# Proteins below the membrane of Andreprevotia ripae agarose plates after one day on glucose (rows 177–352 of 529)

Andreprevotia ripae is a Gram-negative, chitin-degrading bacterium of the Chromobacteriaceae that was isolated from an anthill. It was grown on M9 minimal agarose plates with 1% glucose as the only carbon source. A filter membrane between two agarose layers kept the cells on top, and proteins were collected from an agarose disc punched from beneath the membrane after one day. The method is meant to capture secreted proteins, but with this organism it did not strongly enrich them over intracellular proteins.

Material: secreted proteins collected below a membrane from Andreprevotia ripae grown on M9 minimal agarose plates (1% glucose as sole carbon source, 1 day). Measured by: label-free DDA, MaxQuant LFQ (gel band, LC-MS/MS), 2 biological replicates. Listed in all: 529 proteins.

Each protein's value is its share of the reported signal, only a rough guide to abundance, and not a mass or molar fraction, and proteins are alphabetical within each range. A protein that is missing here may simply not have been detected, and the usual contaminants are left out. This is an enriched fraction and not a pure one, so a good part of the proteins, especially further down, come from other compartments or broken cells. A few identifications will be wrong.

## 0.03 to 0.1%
Gene or accession	Description
IGB42_00083	hypothetical protein
IGB42_00098	Cytidylate kinase
IGB42_00132	Septum site-determining protein MinD
IGB42_00172	Aminopeptidase N
IGB42_00190	Periplasmic dipeptide transport protein precursor
IGB42_00233	Hydroperoxy fatty acid reductase gpx1
IGB42_00266	Trehalose import ATP-binding protein SugC
IGB42_00309	hypothetical protein
IGB42_00330	Lon protease
IGB42_00331	ATP-dependent Clp protease ATP-binding subunit ClpX
IGB42_00350	hypothetical protein
IGB42_00509	Acetyl-CoA acetyltransferase
IGB42_00641	Glycine--tRNA ligase beta subunit
IGB42_00678	Stringent starvation protein A
IGB42_00865	Sulfate-binding protein precursor
IGB42_00911	Delta-aminolevulinic acid dehydratase
IGB42_01028	Dihydrolipoyllysine-residue succinyltransferase component of 2-oxoglutarate dehydrogenase complex
IGB42_01029	2-oxoglutarate dehydrogenase E1 component
IGB42_01030	Citrate synthase
IGB42_01033	Succinate dehydrogenase flavoprotein subunit
IGB42_01042	lipoprotein
IGB42_01084	peptidase PmbA
IGB42_01110	Hemin-binding periplasmic protein HmuT precursor
IGB42_01115	hypothetical protein
IGB42_01358	biofilm formation regulator HmsP
IGB42_01435	Glutamate synthase
IGB42_01477	Phosphoribosylamine--glycine ligase
IGB42_01490	Rod shape-determining protein MreB
IGB42_01621	Valine--tRNA ligase
IGB42_01732	Acetolactate synthase isozyme 3 large subunit
IGB42_01754	Type IV pilus biogenesis and competence protein PilQ precursor
IGB42_01842	Small heat shock protein IbpA
IGB42_01972	S-(hydroxymethyl)glutathione dehydrogenase
IGB42_02018	FKBP-type peptidyl-prolyl cis-trans isomerase SlyD
IGB42_02122	Indole-3-glycerol phosphate synthase
IGB42_02125	Anthranilate synthase component 1
IGB42_02190	L-glyceraldehyde 3-phosphate reductase
IGB42_02210	CTP synthase
IGB42_02243	putative GTP-binding protein YjiA
IGB42_02307	Sensory/regulatory protein RpfC
IGB42_02384	TraB family protein
IGB42_02422	Elongation factor P
IGB42_02489	Ferredoxin--NADP reductase
IGB42_02530	Homoserine dehydrogenase
IGB42_02575	Peptidyl-prolyl cis-trans isomerase cyp18
IGB42_02578	50S ribosomal protein L13
IGB42_02673	Thiol peroxidase
IGB42_02710	Leucine-, isoleucine-, valine-, threonine-, and alanine-binding protein precursor
IGB42_02752	3-phosphoshikimate 1-carboxyvinyltransferase
IGB42_02778	30S ribosomal protein S21
IGB42_02822	putative nucleotide-binding protein
IGB42_02826	Argininosuccinate synthase
IGB42_02828	Ornithine carbamoyltransferase 1, phaseolotoxin-sensitive
IGB42_02843	Arginine--tRNA ligase
IGB42_02848	Nitrogen regulatory protein P-II
IGB42_02867	Carbamoyl-phosphate synthase small chain
IGB42_02891	NADH-quinone oxidoreductase chain 3
IGB42_02901	Threonine--tRNA ligase
IGB42_02905	Phenylalanine--tRNA ligase alpha subunit
IGB42_02906	Phenylalanine--tRNA ligase beta subunit
IGB42_02916	Pesticin receptor precursor
IGB42_02985	Isochorismatase
IGB42_02986	2,3-dihydroxybenzoate-AMP ligase
IGB42_03045	High-affinity zinc uptake system ATP-binding protein ZnuC
IGB42_03051	translocation protein TolB
IGB42_03094	hypothetical protein
IGB42_03158	Ribosome-binding ATPase YchF
IGB42_03190	preprotein translocase subunit SecA
IGB42_03298	Thiol:disulfide interchange protein DsbA precursor
IGB42_03304	Argininosuccinate lyase 1
IGB42_03529	Metallo-beta-lactamase superfamily protein
IGB42_03568	5-methyltetrahydropteroyltriglutamate--homocysteine methyltransferase
IGB42_03616	30S ribosomal protein S20
IGB42_03637	Arginine biosynthesis bifunctional protein ArgJ
IGB42_03731	30S ribosomal protein S19
IGB42_03736	30S ribosomal protein S10
IGB42_03746	3-oxoacyl-[acyl-carrier-protein] reductase FabG
IGB42_03747	Malonyl CoA-acyl carrier protein transacylase
IGB42_04009	L-threonine dehydratase biosynthetic IlvA
IGB42_04049	Gamma-glutamyl phosphate reductase
IGB42_04231	hypothetical protein
IGB42_04243	30S ribosomal protein S12
IGB42_04247	50S ribosomal protein L10
IGB42_04249	50S ribosomal protein L11
IGB42_04257	1D-myo-inositol 2-acetamido-2-deoxy-alpha-D-glucopyranoside deacetylase
IGB42_04265	6-phosphofructokinase

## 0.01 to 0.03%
Gene or accession	Description
IGB42_00013	Coenzyme A biosynthesis bifunctional protein CoaBC
IGB42_00043	2-(S)-hydroxypropyl-CoM dehydrogenase
IGB42_00064	Tyrosine--tRNA ligase
IGB42_00073	O-succinylhomoserine sulfhydrylase
IGB42_00079	Tryptophan synthase alpha chain
IGB42_00080	Tryptophan synthase beta chain
IGB42_00081	N-(5-phosphoribosyl)anthranilate isomerase
IGB42_00123	Phosphonopyruvate hydrolase
IGB42_00145	Transcription-repair-coupling factor
IGB42_00147	Rubredoxin-NAD(+) reductase
IGB42_00188	DNA protection during starvation protein
IGB42_00276	6-phosphogluconolactonase
IGB42_00282	GlcNAc-binding protein A precursor
IGB42_00288	ATP-dependent RNA helicase RhlE
IGB42_00341	Blue light- and temperature-regulated antirepressor YcgF
IGB42_00526	Recombination-associated protein RdgC
IGB42_00537	putative 3-hydroxyacyl-CoA dehydrogenase
IGB42_00538	Putative outer membrane protein precursor
IGB42_00544	Alanine--tRNA ligase
IGB42_00566	Chaperone SurA precursor
IGB42_00583	LysM domain/BON superfamily protein
IGB42_00586	DNA topoisomerase 1
IGB42_00627	Acetylglutamate kinase
IGB42_00663	Nitrogen regulatory protein
IGB42_00688	Methyl-accepting chemotaxis protein PctA
IGB42_00707	Tetratricopeptide repeat protein
IGB42_00725	1-(5-phosphoribosyl)-5-[(5-phosphoribosylamino)methylideneamino] imidazole-4-carboxamide isomerase
IGB42_00747	UDP-N-acetylglucosamine 1-carboxyvinyltransferase
IGB42_00768	Glutamate-cysteine ligase
IGB42_00784	SPFH domain / Band 7 family protein
IGB42_00793	5,10-methylenetetrahydrofolate reductase
IGB42_00809	Imelysin
IGB42_01053	6,7-dimethyl-8-ribityllumazine synthase
IGB42_01165	Serine--tRNA ligase
IGB42_01195	M61 glycyl aminopeptidase
IGB42_01280	Ribosome-recycling factor
IGB42_01297	protease TldD
IGB42_01367	putative ABC transporter ATP-binding protein
IGB42_01414	Dihydroxy-acid dehydratase
IGB42_01485	Aspartyl/glutamyl-tRNA(Asn/Gln) amidotransferase subunit B
IGB42_01487	Glutamyl-tRNA(Gln) amidotransferase subunit A
IGB42_01513	hypothetical protein
IGB42_01756	Pilus assembly protein, PilO
IGB42_01758	Competence protein A
IGB42_02023	Ribonucleoside-diphosphate reductase 1 subunit alpha
IGB42_02109	Biodegradative arginine decarboxylase
IGB42_02176	Cytochrome C oxidase, mono-heme subunit/FixO
IGB42_02204	Toluene efflux pump outer membrane protein TtgI precursor
IGB42_02211	2-dehydro-3-deoxyphosphooctonate aldolase
IGB42_02263	Response regulator UvrY
IGB42_02371	putative thiol:disulfide interchange protein DsbC precursor
IGB42_02419	Oligopeptidase A
IGB42_02436	50S ribosomal protein L28
IGB42_02531	Glutamate-pyruvate aminotransferase AlaA
IGB42_02574	Peptidyl-prolyl cis-trans isomerase cyp18
IGB42_02589	Enoyl-[acyl-carrier-protein] reductase
IGB42_02679	Biotin carboxylase
IGB42_02680	Biotin carboxyl carrier protein of acetyl-CoA carboxylase
IGB42_02755	Branched-chain-amino-acid aminotransferase
IGB42_02817	hypothetical protein
IGB42_02834	Uracil phosphoribosyltransferase
IGB42_02841	Uroporphyrinogen decarboxylase
IGB42_02888	NADH-quinone oxidoreductase subunit D
IGB42_02902	Translation initiation factor IF-3
IGB42_03033	Phospho-2-dehydro-3-deoxyheptonate aldolase, Phe-sensitive
IGB42_03128	Orotate phosphoribosyltransferase
IGB42_03132	Ribosomal RNA small subunit methyltransferase G
IGB42_03138	ATP synthase subunit b
IGB42_03139	ATP synthase subunit delta
IGB42_03262	Phosphoribosylaminoimidazole-succinocarboxamide synthase
IGB42_03269	N5-carboxyaminoimidazole ribonucleotide mutase
IGB42_03300	34 kDa membrane antigen precursor
IGB42_03315	hypothetical protein
IGB42_03504	D-alanyl-D-alanine carboxypeptidase DacC precursor
IGB42_03505	Trans-2,3-dihydro-3-hydroxyanthranilate isomerase
IGB42_03508	3-methyl-2-oxobutanoate hydroxymethyltransferase
IGB42_03577	Xaa-Pro aminopeptidase
IGB42_03654	Proline--tRNA ligase
IGB42_03696	Signal recognition particle protein
IGB42_03719	50S ribosomal protein L18
IGB42_03732	50S ribosomal protein L2
IGB42_03744	3-oxoacyl-[acyl-carrier-protein] synthase 2
IGB42_03779	Twitching mobility protein
IGB42_03828	3-isopropylmalate dehydratase large subunit
IGB42_03837	hypothetical protein
IGB42_03907	Cold shock-like protein CspE
IGB42_03929	Aspartokinase
IGB42_04045	Sulfate adenylyltransferase subunit 1
IGB42_04082	Alpha/beta hydrolase family protein
IGB42_04112	Octaprenyl-diphosphate synthase